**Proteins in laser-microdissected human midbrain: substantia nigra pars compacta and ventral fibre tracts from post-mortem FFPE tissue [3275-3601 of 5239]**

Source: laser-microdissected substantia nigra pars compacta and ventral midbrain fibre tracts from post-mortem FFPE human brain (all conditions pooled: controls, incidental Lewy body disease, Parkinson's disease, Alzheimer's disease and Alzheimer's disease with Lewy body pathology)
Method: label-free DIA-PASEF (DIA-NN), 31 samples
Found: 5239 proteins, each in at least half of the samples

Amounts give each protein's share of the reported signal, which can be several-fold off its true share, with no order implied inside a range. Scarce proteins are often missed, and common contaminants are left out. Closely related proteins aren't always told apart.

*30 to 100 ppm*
ABC-type organic anion transporter ABCA8 (ABCA8); Long-chain-fatty-acid--CoA ligase 4 (ACSL4); Disintegrin and metalloproteinase domain-containing protein 11 (ADAM11); Adhesion G protein-coupled receptor L2 (ADGRL2); Aminoacyl tRNA synthase complex-interacting multifunctional protein 1 (AIMP1); Aldo-keto reductase family 1 member C2 (AKR1C2); Aldo-keto reductase family 7 member A3 (AKR7A3); Aldehyde dehydrogenase family 16 member A1 (ALDH16A1); Ankyrin repeat and IBR domain-containing protein 1 (ANKIB1); Anoctamin-8 (ANO8); AP-3 complex subunit beta-1 (AP3B1); Apolipoprotein B-100 (APOB); Rho GTPase-activating protein 17 (ARHGAP17); Rho guanine nucleotide exchange factor 12 (ARHGEF12).
E3 ubiquitin-protein ligase ARIH1 (ARIH1); Aspartyl/asparaginyl beta-hydroxylase (ASPH); Aspartate beta-hydroxylase domain-containing protein 2 (ASPHD2); Bisphosphoglycerate mutase (BPGM); BMP/retinoic acid-inducible neural-specific protein 1 (BRINP1); Protein C10 (C12orf57); UPF0449 protein C19orf25 (C19orf25); Complement C1q subcomponent subunit A (C1QA); Voltage-dependent L-type calcium channel subunit beta-3 (CACNB3); Coiled-coil domain-containing protein 43 (CCDC43); Girdin (CCDC88A); Vacuolar fusion protein CCZ1 homolog B (CCZ1B/CCZ1); CD99 antigen (CD99); Serine/threonine-protein kinase MRCK alpha (CDC42BPA).
Cell division cycle 5-like protein (CDC5L); Cadherin-13 (CDH13); Cadherin-20 (CDH20); Ceramide synthase 2 (CERS2); H(+)/Cl(-) exchange transporter 4 (CLCN4); CAP-Gly domain-containing linker protein 1 (CLIP1); Calmin (CLMN); Protein CLN8 (CLN8); Clavesin-1 (CLVS1); Metal transporter CNNM2 (CNNM2); Atypical kinase COQ8A, mitochondrial (COQ8A); Copine-2 (CPNE2); Copine-4 (CPNE4); Probable serine carboxypeptidase CPVL (CPVL).
Casein kinase I isoform gamma-3 (CSNK1G3); CUE domain-containing protein 1 (CUEDC1); Ubiquitin carboxyl-terminal hydrolase CYLD (CYLD); Sterol 26-hydroxylase, mitochondrial (CYP27A1); Cholesterol 24-hydroxylase (CYP46A1); Cysteine-rich and transmembrane domain-containing protein 1 (CYSTM1); Cytohesin-3 (CYTH3); Small ribosomal subunit protein mS29 (DAP3); Phospholipase DDHD1 (DDHD1); DENN domain-containing protein 11 (DENND11); Dehydrogenase/reductase SDR family member 11 (DHRS11); Dehydrogenase/reductase SDR family member 7B (DHRS7B); Mitochondrial import inner membrane translocase subunit TIM14 (DNAJC19); Double C2-like domain-containing protein alpha (DOC2A).
Nondiscriminating glutamyl-tRNA synthetase EARS2, mitochondrial (EARS2); Endothelial differentiation-related factor 1 (EDF1); ER membrane protein complex subunit 4 (EMC4); Echinoderm microtubule-associated protein-like 4 (EML4); Ephrin type-A receptor 4 (EPHA4); Protein FAM241B (FAM241B); Fermitin family homolog 3 (FERMT3); FK506-binding protein 15 (FKBP15); Formin-binding protein 1-like (FNBP1L); DOMON domain-containing protein FRRS1L (FRRS1L); FUN14 domain-containing protein 2 (FUNDC2); RNA-binding protein FXR2 (FXR2); GRB2-associated-binding protein 1 (GAB1); Gem-associated protein 5 (GEMIN5).
Gap junction beta-1 protein (GJB1); Beta-galactosidase (GLB1); Glomulin (GLMN); General transcription factor II-I (GTF2I); Guanylate cyclase soluble subunit alpha-2 (GUCY1A2); Protein deacetylase HDAC6 (HDAC6); Probable E3 ubiquitin-protein ligase HECTD4 (HECTD4); Beta-hexosaminidase subunit alpha (HEXA); Biotin--protein ligase (HLCS); 4-hydroxy-2-oxoglutarate aldolase, mitochondrial (HOGA1); Heat shock factor-binding protein 1 (HSBP1); Heat shock protein beta-8 (HSPB8); Protein IMPACT (IMPACT); E3 ubiquitin-protein ligase Itchy homolog (ITCH).
Integrin alpha-1 (ITGA1); Integrin beta-8 (ITGB8); Potassium voltage-gated channel subfamily KQT member 2 (KCNQ2); Sickle tail protein homolog (KIAA1217); Kinesin light chain 4 (KLC4); Trans-3-hydroxy-L-proline dehydratase (L3HYPDH); Laminin subunit gamma-3 (LAMC3); Lysophosphatidylcholine acyltransferase 2 (LPCAT2); Leucine-rich repeat and fibronectin type-III domain-containing protein 3 (LRFN3); Leucine-rich repeat flightless-interacting protein 1 (LRRFIP1); Lumican (LUM); LYR motif-containing protein 1 (LYRM1); Dual specificity mitogen-activated protein kinase kinase 7 (MAP2K7); GATOR2 complex protein MIOS (MIOS).
Large ribosomal subunit protein mL37 (MRPL37); Large ribosomal subunit protein mL50 (MRPL50); Small ribosomal subunit protein uS17m (MRPS17); Small ribosomal subunit protein mS22 (MRPS22); Small ribosomal subunit protein mS27 (MRPS27); Small ribosomal subunit protein uS7m (MRPS7); Methylenetetrahydrofolate reductase (NADPH) (MTHFR); Metaxin-3 (MTX3); Unconventional myosin-Ib (MYO1B); Myosin-IIIb (MYO3B); SH2/SH3 adapter protein NCK1 (NCK1); NADH dehydrogenase [ubiquinone] 1 alpha subcomplex assembly factor 4 (NDUFAF4); NADH dehydrogenase (ubiquinone) complex I, assembly factor 6 (NDUFAF6); Neogenin (NEO1).
Nestin (NES); Sodium/potassium-transporting ATPase subunit beta-1-interacting protein 2 (NKAIN2); Nardilysin (NRDC); Sterol-4-alpha-carboxylate 3-dehydrogenase, decarboxylating (NSDHL); NEDD8 ultimate buster 1 (NUB1); Nucleobindin-2 (NUCB2); Nuclear ubiquitous casein and cyclin-dependent kinase substrate 1 (NUCKS1); Protein numb homolog (NUMB); Opioid growth factor receptor (OGFR); Mitochondrial import inner membrane translocase subunit TIM16 (PAM16); Protocadherin-1 (PCDH1); 3',5'-cyclic-AMP phosphodiesterase 4B (PDE4B); Myomegalin (PDE4DIP); Peptide deformylase, mitochondrial (PDF).
PiggyBac transposable element-derived protein 5 (PGBD5); Phosphorylase b kinase regulatory subunit alpha, skeletal muscle isoform (PHKA1); Phosphatidylinositol 4-phosphate 5-kinase type-1 alpha (PIP5K1A); Phospholipase D1 (PLD1); Phospholipid transfer protein (PLTP); Liprin-alpha-1 (PPFIA1); Protein phosphatase 1 regulatory subunit 3F (PPP1R3F); Phosphoribosyltransferase domain-containing protein 1 (PRTFDC1); Presenilin-1 (PSEN1); Polypyrimidine tract-binding protein 2 (PTBP2); Prostaglandin F2 receptor negative regulator (PTGFRN); Protein tyrosine phosphatase type IVA 1 (PTP4A1); Tyrosine-protein phosphatase non-receptor type 1 (PTPN1); Receptor-type tyrosine-protein phosphatase C (PTPRC).
Glycogen phosphorylase, liver form (PYGL); Rab11 family-interacting protein 1 (RAB11FIP1); Rab GTPase-activating protein 1-like (RABGAP1L); Ran-binding protein 6 (RANBP6); RNA-binding protein 3 (RBM3); E3 ubiquitin-protein ligase RNF123 (RNF123); Ribulose-phosphate 3-epimerase (RPE); Small ribosomal subunit protein eS17 (RPS17); Small ribosomal subunit protein eS26 (RPS26); Small ribosomal subunit protein eS27 (RPS27); Ribosomal protein S6 kinase delta-1 (RPS6KC1); RUN domain-containing protein 3A (RUNDC3A); Sec1 family domain-containing protein 2 (SCFD2); Sodium channel protein type 1 subunit alpha (SCN1A).
Sodium channel protein type 8 subunit alpha (SCN8A); SWI/SNF-related matrix-associated actin-dependent regulator of chromatin subfamily A member 5 (SMARCA5); Nonsense-mediated mRNA decay factor SMG9 (SMG9); U2 small nuclear ribonucleoprotein A' (SNRPA1); Sorbin and SH3 domain-containing protein 2 (SORBS2); Vinexin (SORBS3); Protein phosphatase Slingshot homolog 3 (SSH3); Serine/threonine-protein kinase 4 (STK4); Sulfite oxidase, mitochondrial (SUOX); Phosphatidate cytidylyltransferase, mitochondrial (TAMM41); Protein TANC2 (TANC2); Serine/threonine-protein kinase TAO3 (TAOK3); Telomeric repeat-binding factor 2-interacting protein 1 (TERF2IP); Protein THEM6 (THEM6).
Transmembrane emp24 domain-containing protein 2 (TMED2); Thioredoxin-related transmembrane protein 2 (TMX2); DNA topoisomerase 2-beta (TOP2B); Trafficking protein particle complex subunit 1 (TRAPPC1); Trafficking protein particle complex subunit 2-like protein (TRAPPC2L); Transient receptor potential cation channel subfamily M member 3 (TRPM3); Thiosulfate:glutathione sulfurtransferase (TSTD1); Tetratricopeptide repeat protein 19, mitochondrial (TTC19); Protein tweety homolog 2 (TTYH2); Gamma-tubulin complex component 2 (TUBGCP2); Ubiquitin-associated domain-containing protein 1 (UBAC1); Ubiquitin-conjugating enzyme E2 R2 (UBE2R2); Ubiquitin-conjugating enzyme E2 variant 3 (UEVLD); Protein unc-13 homolog A (UNC13A).
Protein unc-45 homolog A (UNC45A); Vesicle transport protein USE1 (USE1); Intermembrane lipid transfer protein VPS13D (VPS13D); Vacuolar protein sorting-associated protein 37C (VPS37C); Tryptophan--tRNA ligase, mitochondrial (WARS2); WD repeat-containing protein 17 (WDR17); Y-box-binding protein 1 (YBX1); Protein ZNRD2 (ZNRD2).

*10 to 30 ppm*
ATP-dependent translocase ABCB1 (ABCB1); Adenosine kinase (ADK); Proteasomal ubiquitin receptor ADRM1 (ADRM1); Cytosolic carboxypeptidase 1 (AGTPBP1); Chitobiosyldiphosphodolichol beta-mannosyltransferase (ALG1); Ankyrin repeat domain-containing protein 34A (ANKRD34A); Arf-GAP with Rho-GAP domain, ANK repeat and PH domain-containing protein 1 (ARAP1); Abnormal spindle-like microcephaly-associated protein (ASPM); ATPase inhibitor, mitochondrial (ATP5IF1); BRISC and BRCA1-A complex member 2 (BABAM2); Breast cancer anti-estrogen resistance protein 1 (BCAR1); BLOC-1-related complex subunit 6 (BORCS6); Complement C1q tumor necrosis factor-related protein 5 (C1QTNF5); VWFA and cache domain-containing protein 1 (CACHD1); Cystathionine beta-synthase (CBS); Coiled-coil domain-containing protein 93 (CCDC93); Chromogranin-A (CHGA); Citramalyl-CoA lyase, mitochondrial (CLYBL); COMM domain-containing protein 3 (COMMD3); Catechol O-methyltransferase (COMT); Death domain-containing protein CRADD (CRADD); C-reactive protein (CRP); C-terminal-binding protein 2 (CTBP2); Diacylglycerol kinase theta (DGKQ); Protein diaphanous homolog 2 (DIAPH2); Disks large-associated protein 3 (DLGAP3); DnaJ homolog subfamily C member 13 (DNAJC13); Dynein light chain 2, cytoplasmic (DYNLL2); Extracellular matrix protein 1 (ECM1).
Echinoderm microtubule-associated protein-like 1 (EML1); Ephrin type-B receptor 6 (EPHB6); Persulfide dioxygenase ETHE1, mitochondrial (ETHE1); Constitutive coactivator of PPAR-gamma-like protein 1 (FAM120A); Protein FAM131B (FAM131B); Fasciculation and elongation protein zeta-1 (FEZ1); Peptidyl-prolyl cis-trans isomerase FKBP9 (FKBP9); Lysophospholipase D GDPD1 (GDPD1); Glycerophosphodiester phosphodiesterase domain-containing protein 5 (GDPD5); Golgi phosphoprotein 3-like (GOLPH3L); Guanylate cyclase soluble subunit alpha-1 (GUCY1A1); Protein HGH1 homolog (HGH1); Protein Hook homolog 3 (HOOK3); Huntingtin-interacting protein K (HYPK); Intercellular adhesion molecule 1 (ICAM1); Immunoglobulin heavy variable 3/OR16-9 (non-functional) (IGHV3OR16-9); Interleukin-17 receptor A (IL17RA); Integrin alpha-X (ITGAX); Integral membrane protein 2C (ITM2C); Voltage-gated delayed rectifier potassium channel KCNH1 (KCNH1); BTB/POZ domain-containing protein KCTD16 (KCTD16); Kelch-like protein 22 (KLHL22); Laminin subunit beta-1 (LAMB1); Galectin-8 (LGALS8); Leucine-rich repeat and immunoglobulin-like domain-containing nogo receptor-interacting protein 3 (LINGO3); Lipase maturation factor 1 (LMF1); Lipoma-preferred partner (LPP); Low-density lipoprotein receptor-related protein 2 (LRP2); Alpha-2-macroglobulin receptor-associated protein (LRPAP1).
Protein LSM12 (LSM12); Complex III assembly factor LYRM7 (LYRM7); Protein mago nashi homolog 2 (MAGOHB); Ensconsin (MAP7); Microtubule-associated serine/threonine-protein kinase 1 (MAST1); Microtubule-associated serine/threonine-protein kinase 3 (MAST3); Methylmalonyl-CoA epimerase, mitochondrial (MCEE); LRP chaperone MESD (MESD); Ubiquitin carboxyl-terminal hydrolase MINDY-3 (MINDY3); Mannose-P-dolichol utilization defect 1 protein (MPDU1); Multiple PDZ domain protein (MPDZ); Small ribosomal subunit protein uS9m (MRPS9); Ribosome-recycling factor, mitochondrial (MRRF); S-methyl-5'-thioadenosine phosphorylase (MTAP); Mitochondrial fission process protein 1 (MTFP1); Metaxin-1 (MTX1); NAC-alpha domain-containing protein 1 (NACAD); Serine/threonine-protein kinase Nek9 (NEK9); 5'-nucleotidase domain-containing protein 3 (NT5DC3); NT-3 growth factor receptor (NTRK3); Protein OSCP1 (OSCP1); Proteasomal ATPase-associated factor 1 (PAAF1); Paladin (PALD1); Phosphoenolpyruvate carboxykinase [GTP], mitochondrial (PCK2); Proprotein convertase subtilisin/kexin type 6 (PCSK6); Pyridoxal-dependent decarboxylase domain-containing protein 1 (PDXDC1); CDP-diacylglycerol--glycerol-3-phosphate 3-phosphatidyltransferase, mitochondrial (PGS1); Phosphorylase b kinase gamma catalytic chain, liver/testis isoform (PHKG2); 85/88 kDa calcium-independent phospholipase A2 (PLA2G6).
Pleckstrin homology domain-containing family A member 5 (PLEKHA5); Plexin domain-containing protein 2 (PLXDC2); Phosphomannomutase 2 (PMM2); Protein phosphatase 1 regulatory subunit 12A (PPP1R12A); Serine/threonine-protein phosphatase 6 catalytic subunit (PPP6C); cAMP-dependent protein kinase catalytic subunit gamma (PRKACG); Protein arginine N-methyltransferase 8 (PRMT8); Proteasome subunit beta type-8 (PSMB8); Ras-related protein Rab-7L1 (RAB29); Rab GTPase-binding effector protein 2 (RABEP2); Rab5 GDP/GTP exchange factor (RABGEF1); RalA-binding protein 1 (RALBP1); Retinoid-binding protein 7 (RBP7); Regulator of chromosome condensation (RCC1); Transcription factor p65 (RELA); Regulator of G-protein signaling 20 (RGS20); Regulator of G-protein signaling 3 (RGS3); Large ribosomal subunit protein eL32 (RPL32); Large ribosomal subunit protein eL36 (RPL36); Ribosomal protein S6 kinase alpha-5 (RPS6KA5); Retrotransposon-like protein 1 (RTL1); Protein transport protein Sec61 subunit alpha isoform 1 (SEC61A1); Selenoprotein M (SELENOM); Thioredoxin reductase-like selenoprotein T (SELENOT); Serpin B7 (SERPINB7); Serpin H1 (SERPINH1); Sideroflexin-4 (SFXN4); SH2 domain-containing protein 5 (SH2D5); Mitochondrial nicotinamide adenine dinucleotide transporter SLC25A52 (SLC25A52).
SWI/SNF complex subunit SMARCC2 (SMARCC2); Sprouty-related, EVH1 domain-containing protein 1 (SPRED1); Sulfiredoxin-1 (SRXN1); Metalloreductase STEAP3 (STEAP3); ATP-dependent RNA helicase SUPV3L1, mitochondrial (SUPV3L1); Surfeit locus protein 1 (SURF1); TAR DNA-binding protein 43 (TARDBP); TRPM8 channel-associated factor 1 (TCAF1); Transcription elongation regulator 1 (TCERG1); Transferrin receptor protein 1 (TFRC); Transmembrane emp24 domain-containing protein 4 (TMED4); Transmembrane emp24 domain-containing protein 7 (TMED7); Transmembrane protein 143 (TMEM143); Transportin-3 (TNPO3); UBX domain-containing protein 4 (UBXN4); Ubiquinol-cytochrome c reductase complex assembly factor 2 (UQCC2); Ubiquitin carboxyl-terminal hydrolase 24 (USP24); Spermatogenesis-defective protein 39 homolog (VIPAS39); Vacuolar protein sorting-associated protein 8 homolog (VPS8); WASH complex subunit 2A (WASHC2A); Centromere/kinetochore protein zw10 homolog (ZW10).